# Parl – Presenilin-associated rhomboid-like protein, mitochondrial, Mus musculus

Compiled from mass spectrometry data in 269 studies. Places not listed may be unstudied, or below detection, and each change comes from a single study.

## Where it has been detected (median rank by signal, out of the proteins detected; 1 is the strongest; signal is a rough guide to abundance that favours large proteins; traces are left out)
- MII oocytes: rank 410 of 3800 (4 studies, 290 to 650)
- late 2-cell embryo: rank 530 of 5200 (2 studies, 260 to 800)
- late 1-cell embryo: rank 670 of 5200 (2 studies, 280 to 1100)
- oocytes: rank 520 of 2800 (6 studies, 190 to 780)
- Neuro-2a cells: rank 1100 of 6900 (3 studies, 990 to 2000)
- morula: rank 800 of 3300 (3 studies, 770 to 1100)
- 8-cell embryo: rank 710 of 2400 (3 studies, 560 to 900)
- blastocyst: rank 960 of 4200 (3 studies, 590 to 1600)
- oocytes and preimplantation embryos: rank 810 of 2600 (1 study)
- 4-cell embryo: rank 750 of 2000 (3 studies, 560 to 800)
- germinal vesicle oocytes: rank 1100 of 3800 (2 studies, 840 to 1300)
- 2-cell embryo: rank 760 of 1800 (2 studies, 600 to 920)
- 1-cell embryo: rank 820 of 2000 (2 studies, 730 to 920)
- NSC-34 cells: rank 1500 of 6300 (1 study)
- gastric epithelial cells: rank 1300 of 4400 (1 study)
- heart left ventricle: rank 1500 of 5000 (3 studies, 1200 to 2100)
- metaphase II oocytes: rank 860 of 1600 (1 study)
- colon epithelium (Mus musculus with Citrobacter rodentium): rank 1700 of 6300 (1 study)
- cardiomyocytes: rank 1600 of 5800 (2 studies, 720 to 2600)
- hepatocytes: rank 1900 of 6600 (3 studies, 1200 to 2900)
- full-grown oocytes: rank 1400 of 3200 (2 studies, 680 to 2200)
- brown adipose tissue: rank 1700 of 4600 (9 studies, middle half 1500 to 2100)
- adipose tissue: rank 2100 of 6500 (1 study)
- mini-oocytes: rank 2200 of 6000 (1 study)
- left ventricle: rank 2000 of 4900 (3 studies, 1400 to 3100)
- kidney tubules: rank 2200 of 6100 (2 studies, 1600 to 2800)
- bone marrow inflammatory monocytes: rank 2500 of 6700 (1 study)
- heart: rank 2100 of 4700 (18 studies, middle half 1600 to 2500)
- BV-2 cells: rank 2500 of 6200 (3 studies, 2200 to 3400)
- kidney: rank 2500 of 5800 (15 studies, middle half 2300 to 3300)
- spinal cord stem cell cultures: rank 3000 of 7700 (1 study)
- right ventricle: rank 2500 of 5000 (2 studies, 2000 to 3000)
- pancreatic cancer organoids: rank 2500 of 5100 (1 study)
- liver-recruited macrophages: rank 2400 of 4600 (1 study)
- heart infarct border zone: rank 1900 of 2900 (1 study)
- N9 microglia: rank 2800 of 6300 (1 study)
- Hepa 1-6 cells: rank 2800 of 6100 (2 studies, 890 to 4700)
- intestinal epithelial cells: rank 3100 of 7300 (1 study)
- soleus muscle: rank 2600 of 5100 (2 studies, 1900 to 3300)
- sperm: rank 2200 of 3800 (2 studies, 1600 to 2900)
- liver: rank 2700 of 5400 (50 studies, middle half 2300 to 3000)
- hippocampus: rank 3100 of 6800 (7 studies, 860 to 4800)
- osteoclasts: rank 2200 of 3500 (1 study)
- C2C12 cells: rank 3200 of 7200 (1 study)
- MIN6 cells: rank 3500 of 8300 (1 study)
- lymph node T cells: rank 3200 of 7000 (1 study)
- skeletal muscle: rank 3100 of 6500 (3 studies, 2700 to 4500)
- colon epithelial cells: rank 3000 of 5800 (4 studies, 2200 to 4500)
- IMG microglial cells: rank 3500 of 7700 (2 studies, 3000 to 4000)
- B16 cells: rank 3000 of 5600 (1 study)
- proximal colon: rank 3100 of 5900 (1 study)
- distal colon: rank 3100 of 6000 (1 study)
- MEF cells: rank 2900 of 5100 (1 study)
- colon: rank 4000 of 9400 (2 studies, 3800 to 4200)
- embryonic stem cells: rank 3300 of 6400 (11 studies, middle half 2800 to 3800)
- neural retina: rank 3300 of 6200 (2 studies, 3000 to 3500)
- pancreas: rank 3600 of 7400 (2 studies, 3400 to 3800)
- hypothalamus: rank 3500 of 6700 (2 studies, 2900 to 4200)
- cerebral cortex: rank 3800 of 7900 (2 studies, 3100 to 4500)
- spinal cord macrophages: rank 4000 of 8400 (1 study)
- retina: rank 3800 of 7300 (3 studies, 3400 to 4800)
- γδT17 cells: rank 3500 of 6100 (1 study)
- cytotoxic T cells: rank 3200 of 5200 (2 studies, 3000 to 3500)
- fibroblasts: rank 4000 of 7900 (1 study)
- NIH-3T3 cells: rank 3400 of 5800 (2 studies, 3200 to 3600)
- striatum: rank 4300 of 8800 (1 study)
- CD4+ T cells: rank 3900 of 7400 (3 studies, 3300 to 4300)
- splenic red pulp macrophages: rank 3700 of 6400 (1 study)
- microglia: rank 4200 of 8500 (2 studies, 3700 to 4800)
- cancer-associated fibroblasts: rank 3500 of 5500 (1 study)
- gastruloids: rank 3300 of 5000 (1 study)
- forebrain: rank 4100 of 7600 (1 study)
- ML-1 cells: rank 3900 of 7000 (1 study)
- hematopoietic progenitor cells: rank 3800 of 6600 (1 study)
- hippocampal neurons: rank 4100 of 7300 (2 studies, 3500 to 4600)
- Th17 cells: rank 3700 of 6000 (1 study)
- skin fibroblasts: rank 3500 of 5400 (1 study)
- large intestine: rank 4100 of 7300 (1 study)
- glomeruli: rank 4700 of 9700 (1 study)
- bone marrow-derived macrophages: rank 4000 of 7000 (2 studies, 3400 to 4700)
- round spermatids: rank 4000 of 7000 (1 study)
- cortical astrocytes: rank 3900 of 6500 (1 study)
- dorsal root ganglion: rank 4600 of 8800 (2 studies, 3900 to 5200)
- small intestine epithelium: rank 3400 of 4900 (1 study)
- diaphragm: rank 3800 of 6100 (1 study)
- RAW264.7 cells: rank 3500 of 5100 (2 studies, 3300 to 3600)
- subcutaneous adipose tissue: rank 4500 of 8700 (1 study)
- LM3 cells: rank 3700 of 5800 (1 study)
- ileum: rank 3900 of 6100 (1 study)
- pluripotent stem cells: rank 4200 of 7000 (1 study)
- left atrium: rank 3700 of 5500 (1 study)
- pancreatic cancer cells: rank 4200 of 7100 (1 study)
- visceral adipose tissue: rank 4700 of 8700 (1 study)
- thoracic aorta: rank 4500 of 7900 (1 study)
- cortical neurons: rank 4300 of 7300 (2 studies, 2900 to 5700)
- activated B cells: rank 4400 of 7800 (2 studies, 4000 to 4900)
- ovary: rank 4200 of 6900 (2 studies, 3700 to 4700)
- hepatoma cells: rank 4700 of 8600 (1 study)
- embryonic fibroblasts: rank 4200 of 6900 (8 studies, middle half 3900 to 4600)
- CD8+ T cells: rank 4300 of 7100 (7 studies, 2400 to 5500)
- brain endothelial cells: rank 4400 of 7200 (1 study)
- spermatogonia: rank 4500 of 7300 (1 study)
- gonadal white adipocytes: rank 4600 of 7600 (1 study)
- head: rank 4000 of 5800 (1 study)
- pancreatic islets: rank 4800 of 8500 (2 studies, 4800 to 4900)
- kidney glomerulus: rank 5000 of 8800 (1 study)
- brain: rank 4500 of 7100 (12 studies, middle half 4000 to 4800)
- stomach: rank 4700 of 7700 (3 studies, 4100 to 4900)
- testis: rank 4900 of 8400 (3 studies, 4500 to 7400)
- cortex: rank 4400 of 6700 (1 study)
- cerebellum: rank 4500 of 7000 (2 studies)
- immortalized bone marrow-derived macrophages: rank 4300 of 6300 (1 study)
- subcutaneous white adipose tissue: rank 4500 of 6900 (2 studies, 3500 to 5500)
- prefrontal cortex: rank 4300 of 6400 (1 study)
- jejunum: rank 4800 of 7600 (2 studies, 3200 to 6300)
- MH22a cells: rank 4400 of 6300 (1 study)
- Th2 cells: rank 4700 of 7100 (1 study)
- paw skin: rank 4600 of 6900 (2 studies, 4300 to 5000)
- embryo head: rank 4800 of 7400 (1 study)
- lung: rank 5600 of 9400 (2 studies, 4900 to 6300)
- blood progenitor cells: rank 5200 of 8300 (1 study)
- spleen: rank 5200 of 8100 (5 studies, 4400 to 5800)
- primary neurons: rank 5600 of 9200 (1 study)
- intestine: rank 5200 of 7800 (2 studies, 4900 to 5600)
- thalamus: rank 5600 of 8800 (1 study)
- thymus: rank 5300 of 8000 (1 study)

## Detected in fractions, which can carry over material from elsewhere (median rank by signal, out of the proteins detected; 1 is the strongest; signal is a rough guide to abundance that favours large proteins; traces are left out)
- heart, mitochondria: rank 540 of 3000 (1 study)
- brown adipocytes, mitochondria: rank 580 of 3200 (1 study)
- C2C12 cells, nucleus: rank 940 of 5800 (1 study)
- brown adipose tissue, mitochondria: rank 950 of 4300 (1 study)
- bone marrow, membranes: rank 1800 of 8900 (1 study)

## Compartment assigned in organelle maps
- mitochondrion: liver, E14TG2a cells

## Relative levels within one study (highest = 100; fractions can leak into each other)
- kidney 100, liver 63, brain 26
- BV-2 cells 100, cultured microglia 11, microglia 11
- kidney 100, liver 83, brain 46
- heart 100, liver 57, stomach 55, brain 54, down to gonadal adipose tissue 39
- fractions of neural stem cells: nucleus 100, whole 84, cytosol 32
- fractions of 4T1 cells: blebbisomes 100, motile vesicles 57, 2800 g pellet 3

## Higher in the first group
- LPS + IL-4 stimulation vs naive [primary B cells from mouse lymph nodes, activated in culture]: 2.3× (n=3)
- activated vs naive [primary B cells from mouse lymph nodes]: 1.8× (n=3)
- anti-CD40 + IL-4 (40 h) vs naive [B cells purified from lymph nodes of adult C57BL/6 mice]: 2.1× (n=3)
- anti-IgM (40 h) vs naive [B cells purified from lymph nodes of adult C57BL/6 mice]: 1.7× (n=3)
- anti-IgM + anti-CD40 (40 h) vs naive [B cells purified from lymph nodes of adult C57BL/6 mice]: 2.1× (n=3)
- anti-IgM + anti-CD40 + IL-4 (40 h) vs naive [B cells purified from lymph nodes of adult C57BL/6 mice]: 2.1× (n=3)
- anti-IgM + IL-4 (40 h) vs naive [B cells purified from lymph nodes of adult C57BL/6 mice]: 2.2× (n=3)
- cold (6 °C) for 24 h vs thermoneutrality (30 °C) [crude mitochondrial fraction from brown adipose tissue of adult mice]: 1.7× (n=3)
- cold (6 °C) for 3 days vs thermoneutrality (30 °C) [crude mitochondrial fraction from brown adipose tissue of adult mice]: 1.6× (n=3)
- CD3/CD28 activation for 24 h vs non-stimulated, empty vector [primary CD4+ T cells from mice transduced with an empty vector]: 1.6× (n=4)
- CD3/CD28 activation for 48 h vs non-stimulated, empty vector [primary CD4+ T cells from mice transduced with an empty vector]: 1.7× (n=4)
- CD3/CD28 stimulation for 48 h vs not stimulated, Foxk1 knockout [CD8+ T cells from wild-type mice]: 1.7× (n=4)
- COX10 knockout vs wild type [gastrocnemius muscle of adult male mice]: 1.8× (n=3)
- 72 h vs 0 h [mouse embryonic stem cell-derived gastruloids]: 1.7× (n=3)
- cardiac-specific Cox10 knockout vs wild type [heart of young mice]: 1.7× (n=5)
- Tfam knockout vs control [Percoll-purified mitochondria from hearts of mice]: quantified only in Tfam KO (n=2)
- 4 weeks vs 1 week of age [kidney of C57BL/6J mice]: 2.3× (n=10)
- NPLC0393 vs no NPLC0393, both with CCl4 [liver of male C57BL/6 mice]: 1.4× (n=3)
- IMT vs vehicle, both on a chow diet [liver tissue of adult male C57BL/6N mice on a chow diet]: 1.7× (n=3)
- IMT vs vehicle, both on a high-fat diet [liver tissue of adult male C57BL/6N mice on a high-fat diet]: 1.7× (n=3)
- IMT vs vehicle, both on a chow diet [ultrapure mitochondria isolated from liver of adult male C57BL/6N mice on a chow diet]: 2.3× (n=3)
- IMT vs vehicle, both on a high-fat diet [ultrapure mitochondria isolated from liver of adult male C57BL/6N mice on a high-fat diet]: 2.2× (n=3)
- liver-specific Lonp1 knockout vs wild type [liver of mice]: 1.7× (n=3)
- postnatal day 15 vs day 10 [oocytes isolated from mouse ovaries]: 2.5× (n=6)
- ERK inhibitor (24 h) vs DMSO [primary myoblasts isolated from mouse gastrocnemius muscle and expanded in culture]: 2.7× (n=3)
- cold (5 °C) vs thermoneutral (30 °C), 3 weeks [subcutaneous white adipose tissue of male C57BL/6J mice]: 2.6× (n=5)

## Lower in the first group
- blastocyst vs full-grown oocyte [blastocysts from C57BL/6J female x PWK/PhJ male mice, cultured in vitro from 8-cell embryos vs full-grown oocytes of C57BL/6J female mice]: 3.8× (n=2)
- high-fat diet vs normal chow diet [interscapular brown adipose tissue of mice]: 1.4× (n=4)
- Usp30 knockout vs wild type, IL-2 maintained [in vitro activated cytotoxic T lymphocytes from mouse, maintained in IL-2]: 2.5× (n=4)
- Usp30 knockout vs wild type, both restimulated with anti-CD3 for 4.5 h [in vitro activated cytotoxic T lymphocytes from mouse, maintained in IL-2]: 2.1× (n=4)
- Usp30 knockout vs wild type, both restimulated with anti-CD3 for 4.5 h plus cycloheximide [in vitro activated cytotoxic T lymphocytes from mouse, maintained in IL-2]: 2.4× (n=4)
- CHIR99021 only (PD0325901 withdrawn) for 1 day vs 2iL [mouse E14Tg2a embryonic stem cells]: 2.3× (n=3)
- heterozygous Chchd10 mutant knock-in vs wild type [heart tissue of mice]: 1.7× (n=4)
- AAV wild-type Rbm20 vs PBS, in wild-type mice [hearts of mice]: 1.5× (n=4)
- late 1-cell embryo vs MII oocyte [mouse oocytes and preimplantation embryos]: 1.7× (n=3)
- Apc/Smad4 intestinal cancer cachexia vs wild-type littermates, females [liver of C57BL/6N-background mice]: 1.5× (n=2)
- Apc/Smad4 intestinal cancer cachexia vs wild-type littermates, males [liver of C57BL/6N-background mice]: 1.4× (n=2)
- CCl4 vs olive oil control [liver of male C57BL/6 mice]: 1.3× (n=3)
- hepatocyte Tsc1 knockout with RagA GTP vs wild type [livers of adult female mice after 24 h fasting]: 1.4× (n=4)
- hepatocyte-specific Atg7 knockout vs control [cytoplasmic fraction of livers from 3-month-old C57BL/6 mice]: 2.1×
- Pkp2 conditional knockout vs control [right ventricle of mice]: 1.9× (n=5)
- high-fat diet vs control diet [subcutaneous white adipose tissue of adult male C57BL/6 mice]: 1.7× (n=6)

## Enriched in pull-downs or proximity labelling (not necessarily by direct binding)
- photocatalyst CAT-S labeling vs no-catalyst control [streptavidin pull-downs of mitochondrial proximity-labeled proteins from dissociated kidney cells of healthy C57BL/6 mice]: 5.3× (n=3)

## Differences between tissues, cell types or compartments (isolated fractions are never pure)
- MoVes vs small EVs [extracellular vesicles from mouse 4T1 breast cancer cells]: quantified only in MoVes (n=3)
- dorsal spinal cord vs dorsal root ganglia [Mus musculus]: 1.7× higher (n=6)
- kidney vs brain [Mus musculus]: 3.8× higher (n=2)
- kidney vs brain [Mus musculus]: 2.1× higher (n=2)
- kidney vs liver, ZT4 [Mus musculus nuclear extract]: 2.3× lower (n=3)
- liver vs brain [Mus musculus]: 2.4× higher (n=2)
- liver vs brain [Mus musculus]: 1.8× higher (n=2)
- lung vs liver, ZT10 [Mus musculus nuclear extract]: 5.1× lower (n=3)
- nucleus vs cytosol [mouse neural stem cells]: 2.7× higher (n=4)
- right atrium vs right ventricle [heart tissue of mice]: 2.5× lower (n=3)